## Protein content of untreated primary human hepatocyte spheroids lysed in ProteaseMAX/urea (1 to 146 of 1469)

Primary human hepatocytes were grown as 3D spheroids, a liver model that keeps mature hepatocyte functions over long culture. Spheroids kept in normal medium were lysed in a urea buffer with the ProteaseMAX surfactant, digested with trypsin and quantified with TMT labels. The study compared lysis methods because each one favours proteins from different cell compartments.

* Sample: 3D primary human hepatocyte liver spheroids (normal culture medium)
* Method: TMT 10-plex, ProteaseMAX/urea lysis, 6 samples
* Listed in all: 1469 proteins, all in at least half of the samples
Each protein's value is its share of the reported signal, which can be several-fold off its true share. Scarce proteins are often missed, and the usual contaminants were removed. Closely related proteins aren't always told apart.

{"gene_name": "CPS1", "accession": "P31327", "name": "Carbamoyl-phosphate synthase [ammonia], mitochondrial", "share (ppm)": 28000}
{"gene_name": "MYH9", "accession": "P35579", "name": "Myosin-9", "share (ppm)": 11000}
{"gene_name": "P4HB", "accession": "P07237", "name": "Protein disulfide-isomerase", "share (ppm)": 9500}
{"gene_name": "HSPA5", "accession": "P11021", "name": "Endoplasmic reticulum chaperone BiP", "share (ppm)": 8300}
{"gene_name": "CES1", "accession": "P23141", "name": "Liver carboxylesterase 1", "share (ppm)": 8200}
{"gene_name": "HSPD1", "accession": "P10809", "name": "60 kDa heat shock protein, mitochondrial", "share (ppm)": 8000}
{"gene_name": "HSP90B1", "accession": "P14625", "name": "Endoplasmin", "share (ppm)": 6900}
{"gene_name": "HP", "accession": "P00738", "name": "Haptoglobin", "share (ppm)": 6600}
{"gene_name": "HADHA", "accession": "P40939", "name": "Trifunctional enzyme subunit alpha, mitochondrial", "share (ppm)": 6500}
{"gene_name": "ACAT1", "accession": "P24752", "name": "Acetyl-CoA acetyltransferase, mitochondrial", "share (ppm)": 6400}
{"gene_name": "SCP2", "accession": "P22307", "name": "Sterol carrier protein 2", "share (ppm)": 6200}
{"gene_name": "ALDH2", "accession": "P05091", "name": "Aldehyde dehydrogenase, mitochondrial", "share (ppm)": 6000}
{"gene_name": "HSPA9", "accession": "P38646", "name": "Stress-70 protein, mitochondrial", "share (ppm)": 5800}
{"gene_name": "ATP5F1A", "accession": "P25705", "name": "ATP synthase F(1) complex subunit alpha, mitochondrial", "share (ppm)": 5700}
{"gene_name": "FASN", "accession": "P49327", "name": "Fatty acid synthase", "share (ppm)": 5500}
{"gene_name": "HMGCS2", "accession": "P54868", "name": "Hydroxymethylglutaryl-CoA synthase, mitochondrial", "share (ppm)": 5500}
{"gene_name": "ANXA6", "accession": "P08133", "name": "Annexin A6", "share (ppm)": 5300}
{"gene_name": "PC", "accession": "P11498", "name": "Pyruvate carboxylase, mitochondrial", "share (ppm)": 4900}
{"gene_name": "GLUD1", "accession": "P00367", "name": "Glutamate dehydrogenase 1, mitochondrial", "share (ppm)": 4800}
{"gene_name": "ACSL1", "accession": "P33121", "name": "Long-chain-fatty-acid--CoA ligase 1", "share (ppm)": 4800}
{"gene_name": "EHHADH", "accession": "Q08426", "name": "Peroxisomal bifunctional enzyme", "share (ppm)": 4800}
{"gene_name": "ALDOB", "accession": "P05062", "name": "Fructose-bisphosphate aldolase B", "share (ppm)": 4700}
{"gene_name": "HADHB", "accession": "P55084", "name": "Trifunctional enzyme subunit beta, mitochondrial", "share (ppm)": 4700}
{"gene_name": "IDH2", "accession": "P48735", "name": "Isocitrate dehydrogenase [NADP], mitochondrial", "share (ppm)": 4600}
{"gene_name": "SPTAN1", "accession": "Q13813", "name": "Spectrin alpha chain, non-erythrocytic 1", "share (ppm)": 4600}
{"gene_name": "ECHS1", "accession": "P30084", "name": "Enoyl-CoA hydratase, mitochondrial", "share (ppm)": 4600}
{"gene_name": "ANXA2", "accession": "P07355", "name": "Annexin A2", "share (ppm)": 4500}
{"gene_name": "ALDH6A1", "accession": "Q02252", "name": "Methylmalonate-semialdehyde/malonate-semialdehyde dehydrogenase [acylating], mitochondrial", "share (ppm)": 4400}
{"gene_name": "EPHX1", "accession": "P07099", "name": "Epoxide hydrolase 1", "share (ppm)": 4400}
{"gene_name": "ADH1B", "accession": "P00325", "name": "All-trans-retinol dehydrogenase [NAD(+)] ADH1B", "share (ppm)": 4300}
{"gene_name": "ACTB", "accession": "P60709", "name": "Actin, cytoplasmic 1", "share (ppm)": 4300}
{"gene_name": "ACAA2", "accession": "P42765", "name": "3-ketoacyl-CoA thiolase, mitochondrial", "share (ppm)": 4200}
{"gene_name": "ALDH1A1", "accession": "P00352", "name": "Aldehyde dehydrogenase 1A1", "share (ppm)": 4200}
{"gene_name": "PDIA3", "accession": "P30101", "name": "Protein disulfide-isomerase A3", "share (ppm)": 4100}
{"gene_name": "ALDH4A1", "accession": "P30038", "name": "Delta-1-pyrroline-5-carboxylate dehydrogenase, mitochondrial", "share (ppm)": 4100}
{"gene_name": "FN1", "accession": "P02751", "name": "Fibronectin", "share (ppm)": 4100}
{"gene_name": "KRT18", "accession": "P05783", "name": "Keratin, type I cytoskeletal 18", "share (ppm)": 4100}
{"gene_name": "AKR1C1", "accession": "Q04828", "name": "Aldo-keto reductase family 1 member C1", "share (ppm)": 4100}
{"gene_name": "PLEC", "accession": "Q15149", "name": "Plectin", "share (ppm)": 4100}
{"gene_name": "CANX", "accession": "P27824", "name": "Calnexin", "share (ppm)": 3900}
{"gene_name": "PCK2", "accession": "Q16822", "name": "Phosphoenolpyruvate carboxykinase [GTP], mitochondrial", "share (ppm)": 3900}
{"gene_name": "NNT", "accession": "Q13423", "name": "NAD(P) transhydrogenase, mitochondrial", "share (ppm)": 3800}
{"gene_name": "HSD17B4", "accession": "P51659", "name": "Peroxisomal multifunctional enzyme type 2", "share (ppm)": 3800}
{"gene_name": "ALDH1L1", "accession": "O75891", "name": "Cytosolic 10-formyltetrahydrofolate dehydrogenase", "share (ppm)": 3700}
{"gene_name": "FLNB", "accession": "O75369", "name": "Filamin-B", "share (ppm)": 3700}
{"gene_name": "SPTBN1", "accession": "Q01082", "name": "Spectrin beta chain, non-erythrocytic 1", "share (ppm)": 3700}
{"gene_name": "AKR1B10", "accession": "O60218", "name": "Aldo-keto reductase family 1 member B10", "share (ppm)": 3600}
{"gene_name": "PDIA4", "accession": "P13667", "name": "Protein disulfide-isomerase A4", "share (ppm)": 3600}
{"gene_name": "VDAC1", "accession": "P21796", "name": "Non-selective voltage-gated ion channel VDAC1", "share (ppm)": 3600}
{"gene_name": "IQGAP2", "accession": "Q13576", "name": "Ras GTPase-activating-like protein IQGAP2", "share (ppm)": 3500}
{"gene_name": "HYOU1", "accession": "Q9Y4L1", "name": "Hypoxia up-regulated protein 1", "share (ppm)": 3500}
{"gene_name": "ATP5F1B", "accession": "P06576", "name": "ATP synthase F(1) complex subunit beta, mitochondrial", "share (ppm)": 3400}
{"gene_name": "CYP2E1", "accession": "P05181", "name": "Cytochrome P450 2E1", "share (ppm)": 3400}
{"gene_name": "ACSM2B", "accession": "Q68CK6", "name": "Acyl-coenzyme A synthetase ACSM2B, mitochondrial", "share (ppm)": 3400}
{"gene_name": "ENO1", "accession": "P06733", "name": "Alpha-enolase", "share (ppm)": 3400}
{"gene_name": "AGXT", "accession": "P21549", "name": "Alanine--glyoxylate aminotransferase", "share (ppm)": 3400}
{"gene_name": "MDH2", "accession": "P40926", "name": "Malate dehydrogenase, mitochondrial", "share (ppm)": 3300}
{"gene_name": "EEF1A1", "accession": "P68104", "name": "Elongation factor 1-alpha 1", "share (ppm)": 3300}
{"gene_name": "CLU", "accession": "P10909", "name": "Clusterin", "share (ppm)": 3300}
{"gene_name": "RPN1", "accession": "P04843", "name": "Dolichyl-diphosphooligosaccharide--protein glycosyltransferase subunit 1", "share (ppm)": 3300}
{"gene_name": "TF", "accession": "P02787", "name": "Serotransferrin", "share (ppm)": 3200}
{"gene_name": "UGP2", "accession": "Q16851", "name": "UTP--glucose-1-phosphate uridylyltransferase", "share (ppm)": 3200}
{"gene_name": "HAO1", "accession": "Q9UJM8", "name": "2-Hydroxyacid oxidase 1", "share (ppm)": 3200}
{"gene_name": "ACADVL", "accession": "P49748", "name": "Very long-chain specific acyl-CoA dehydrogenase, mitochondrial", "share (ppm)": 3200}
{"gene_name": "TGM2", "accession": "P21980", "name": "Protein-glutamine gamma-glutamyltransferase 2", "share (ppm)": 3100}
{"gene_name": "CALR", "accession": "P27797", "name": "Calreticulin", "share (ppm)": 3100}
{"gene_name": "GAPDH", "accession": "P04406", "name": "Glyceraldehyde-3-phosphate dehydrogenase", "share (ppm)": 3100}
{"gene_name": "POR", "accession": "P16435", "name": "NADPH--cytochrome P450 reductase", "share (ppm)": 3100}
{"gene_name": "HSP90AA1", "accession": "P07900", "name": "Heat shock protein HSP 90-alpha", "share (ppm)": 2900}
{"gene_name": "SLC25A13", "accession": "Q9UJS0", "name": "Electrogenic aspartate/glutamate antiporter SLC25A13, mitochondrial", "share (ppm)": 2900}
{"gene_name": "SUCLG2", "accession": "Q96I99", "name": "Succinate--CoA ligase [GDP-forming] subunit beta, mitochondrial", "share (ppm)": 2900}
{"gene_name": "MTHFD1", "accession": "P11586", "name": "C-1-tetrahydrofolate synthase, cytoplasmic", "share (ppm)": 2900}
{"gene_name": "FGG", "accession": "P02679", "name": "Fibrinogen gamma chain", "share (ppm)": 2800}
{"gene_name": "MAOB", "accession": "P27338", "name": "Amine oxidase [flavin-containing] B", "share (ppm)": 2800}
{"gene_name": "GLDC", "accession": "P23378", "name": "Glycine dehydrogenase (decarboxylating), mitochondrial", "share (ppm)": 2800}
{"gene_name": "SOD2", "accession": "P04179", "name": "Superoxide dismutase [Mn], mitochondrial", "share (ppm)": 2800}
{"gene_name": "PHB2", "accession": "Q99623", "name": "Prohibitin-2", "share (ppm)": 2700}
{"gene_name": "ETFA", "accession": "P13804", "name": "Electron transfer flavoprotein subunit alpha, mitochondrial", "share (ppm)": 2700}
{"gene_name": "ETFB", "accession": "P38117", "name": "Electron transfer flavoprotein subunit beta", "share (ppm)": 2700}
{"gene_name": "CLTC", "accession": "Q00610", "name": "Clathrin heavy chain 1", "share (ppm)": 2700}
{"gene_name": "EEF2", "accession": "P13639", "name": "Elongation factor 2", "share (ppm)": 2600}
{"gene_name": "PPIB", "accession": "P23284", "name": "Peptidyl-prolyl cis-trans isomerase B", "share (ppm)": 2600}
{"gene_name": "ABAT", "accession": "P80404", "name": "4-aminobutyrate aminotransferase, mitochondrial", "share (ppm)": 2600}
{"gene_name": "HSPA8", "accession": "P11142", "name": "Heat shock cognate 71 kDa protein", "share (ppm)": 2600}
{"gene_name": "PRDX1", "accession": "Q06830", "name": "Peroxiredoxin-1", "share (ppm)": 2600}
{"gene_name": "CYP3A4", "accession": "P08684", "name": "Cytochrome P450 3A4", "share (ppm)": 2600}
{"gene_name": "SLC25A5", "accession": "P05141", "name": "ADP/ATP translocase 2", "share (ppm)": 2500}
{"gene_name": "GOT2", "accession": "P00505", "name": "Aspartate aminotransferase, mitochondrial", "share (ppm)": 2500}
{"gene_name": "APOE", "accession": "P02649", "name": "Apolipoprotein E", "share (ppm)": 2500}
{"gene_name": "GATM", "accession": "P50440", "name": "Glycine amidinotransferase, mitochondrial", "share (ppm)": 2400}
{"gene_name": "LMNA", "accession": "P02545", "name": "Prelamin-A/C", "share (ppm)": 2400}
{"gene_name": "ATP1A1", "accession": "P05023", "name": "Sodium/potassium-transporting ATPase subunit alpha-1", "share (ppm)": 2400}
{"gene_name": "ALDH7A1", "accession": "P49419", "name": "Alpha-aminoadipic semialdehyde dehydrogenase", "share (ppm)": 2400}
{"gene_name": "SLC25A3", "accession": "Q00325", "name": "Solute carrier family 25 member 3", "share (ppm)": 2400}
{"gene_name": "SHMT2", "accession": "P34897", "name": "Serine hydroxymethyltransferase, mitochondrial", "share (ppm)": 2400}
{"gene_name": "FGB", "accession": "P02675", "name": "Fibrinogen beta chain", "share (ppm)": 2400}
{"gene_name": "LRPPRC", "accession": "P42704", "name": "Leucine-rich PPR motif-containing protein, mitochondrial", "share (ppm)": 2400}
{"gene_name": "DECR1", "accession": "Q16698", "name": "2,4-dienoyl-CoA reductase [(3E)-enoyl-CoA-producing], mitochondrial", "share (ppm)": 2400}
{"gene_name": "IDH1", "accession": "O75874", "name": "Isocitrate dehydrogenase [NADP] cytoplasmic", "share (ppm)": 2300}
{"gene_name": "UGT2B15", "accession": "P54855", "name": "UDP-glucuronosyltransferase 2B15", "share (ppm)": 2300}
{"gene_name": "ACADSB", "accession": "P45954", "name": "Short/branched chain specific acyl-CoA dehydrogenase, mitochondrial", "share (ppm)": 2300}
{"gene_name": "UGT2B7", "accession": "P16662", "name": "UDP-glucuronosyltransferase 2B7", "share (ppm)": 2200}
{"gene_name": "GANAB", "accession": "Q14697", "name": "Neutral alpha-glucosidase AB", "share (ppm)": 2200}
{"gene_name": "CAT", "accession": "P04040", "name": "Catalase", "share (ppm)": 2200}
{"gene_name": "OTC", "accession": "P00480", "name": "Ornithine transcarbamylase, mitochondrial", "share (ppm)": 2200}
{"gene_name": "HADH", "accession": "Q16836", "name": "Hydroxyacyl-coenzyme A dehydrogenase, mitochondrial", "share (ppm)": 2200}
{"gene_name": "SDHA", "accession": "P31040", "name": "Succinate dehydrogenase [ubiquinone] flavoprotein subunit, mitochondrial", "share (ppm)": 2100}
{"gene_name": "FMO3", "accession": "P31513", "name": "Flavin-containing monooxygenase 3", "share (ppm)": 2100}
{"gene_name": "TUBA1C", "accession": "Q9BQE3", "name": "Tubulin alpha-1C chain", "share (ppm)": 2100}
{"gene_name": "SQOR", "accession": "Q9Y6N5", "name": "Sulfide:quinone oxidoreductase, mitochondrial", "share (ppm)": 2100}
{"gene_name": "ASS1", "accession": "P00966", "name": "Argininosuccinate synthase", "share (ppm)": 2100}
{"gene_name": "UGDH", "accession": "O60701", "name": "UDP-glucose 6-dehydrogenase", "share (ppm)": 2100}
{"gene_name": "CTSD", "accession": "P07339", "name": "Cathepsin D", "share (ppm)": 2100}
{"gene_name": "ETFDH", "accession": "Q16134", "name": "Electron transfer flavoprotein-ubiquinone oxidoreductase, mitochondrial", "share (ppm)": 2100}
{"gene_name": "MTTP", "accession": "P55157", "name": "Microsomal triglyceride transfer protein large subunit", "share (ppm)": 2100}
{"gene_name": "PGK1", "accession": "P00558", "name": "Phosphoglycerate kinase 1", "share (ppm)": 2100}
{"gene_name": "MSN", "accession": "P26038", "name": "Moesin", "share (ppm)": 2000}
{"gene_name": "RPS4X", "accession": "P62701", "name": "Small ribosomal subunit protein eS4, X isoform", "share (ppm)": 2000}
{"gene_name": "SERPINA1", "accession": "P01009", "name": "Alpha-1-antitrypsin", "share (ppm)": 2000}
{"gene_name": "ACTN4", "accession": "O43707", "name": "Alpha-actinin-4", "share (ppm)": 2000}
{"gene_name": "UGT2B4", "accession": "P06133", "name": "UDP-glucuronosyltransferase 2B4", "share (ppm)": 2000}
{"gene_name": "PTGR1", "accession": "Q14914", "name": "Prostaglandin reductase 1", "share (ppm)": 2000}
{"gene_name": "AHNAK", "accession": "Q09666", "name": "Neuroblast differentiation-associated protein AHNAK", "share (ppm)": 1900}
{"gene_name": "PPIA", "accession": "P62937", "name": "Peptidyl-prolyl cis-trans isomerase A", "share (ppm)": 1900}
{"gene_name": "MMUT", "accession": "P22033", "name": "Methylmalonyl-CoA mutase, mitochondrial", "share (ppm)": 1900}
{"gene_name": "AASS", "accession": "Q9UDR5", "name": "Alpha-aminoadipic semialdehyde synthase, mitochondrial", "share (ppm)": 1900}
{"gene_name": "ANXA5", "accession": "P08758", "name": "Annexin A5", "share (ppm)": 1900}
{"gene_name": "VIM", "accession": "P08670", "name": "Vimentin", "share (ppm)": 1900}
{"gene_name": "DSP", "accession": "P15924", "name": "Desmoplakin", "share (ppm)": 1900}
{"gene_name": "FTCD", "accession": "O95954", "name": "Formimidoyltransferase-cyclodeaminase", "share (ppm)": 1900}
{"gene_name": "PHB1", "accession": "P35232", "name": "Prohibitin 1", "share (ppm)": 1900}
{"gene_name": "FGA", "accession": "P02671", "name": "Fibrinogen alpha chain", "share (ppm)": 1900}
{"gene_name": "TUBB4B", "accession": "P68371", "name": "Tubulin beta-4B chain", "share (ppm)": 1900}
{"gene_name": "TUBB", "accession": "P07437", "name": "Tubulin beta chain", "share (ppm)": 1800}
{"gene_name": "MAOA", "accession": "P21397", "name": "Amine oxidase [flavin-containing] A", "share (ppm)": 1800}
{"gene_name": "TUFM", "accession": "P49411", "name": "Elongation factor Tu, mitochondrial", "share (ppm)": 1800}
{"gene_name": "RRBP1", "accession": "Q9P2E9", "name": "Ribosome-binding protein 1", "share (ppm)": 1800}
{"gene_name": "CKAP4", "accession": "Q07065", "name": "Cytoskeleton-associated protein 4", "share (ppm)": 1800}
{"gene_name": "ATP5PD", "accession": "O75947", "name": "ATP synthase peripheral stalk subunit d, mitochondrial", "share (ppm)": 1800}
{"gene_name": "ALDH9A1", "accession": "P49189", "name": "4-trimethylaminobutyraldehyde dehydrogenase", "share (ppm)": 1800}
{"gene_name": "HSPE1", "accession": "P61604", "name": "10 kDa heat shock protein, mitochondrial", "share (ppm)": 1800}
{"gene_name": "ALDH3A2", "accession": "P51648", "name": "Aldehyde dehydrogenase family 3 member A2", "share (ppm)": 1800}
{"gene_name": "TST", "accession": "Q16762", "name": "Thiosulfate sulfurtransferase", "share (ppm)": 1800}
{"gene_name": "ATP5PO", "accession": "P48047", "name": "ATP synthase peripheral stalk subunit OSCP, mitochondrial", "share (ppm)": 1800}
{"gene_name": "RDH16", "accession": "O75452", "name": "Retinol dehydrogenase 16", "share (ppm)": 1800}
{"gene_name": "ALDH5A1", "accession": "P51649", "name": "Succinate-semialdehyde dehydrogenase, mitochondrial", "share (ppm)": 1800}

The urea-cycle enzyme carbamoyl-phosphate synthase 1 leads the list, followed by hepatocyte enzymes such as liver carboxylesterase 1, aldolase B and alcohol dehydrogenase 1B, which shows the spheroids keep a liver-like metabolic profile. Mitochondrial fatty acid oxidation and ketogenesis enzymes (HADHA, HADHB, ACAT1, HMGCS2) rank high, as do ER chaperones. Haptoglobin is a plasma protein made and secreted by hepatocytes, so its high rank fits the cell type.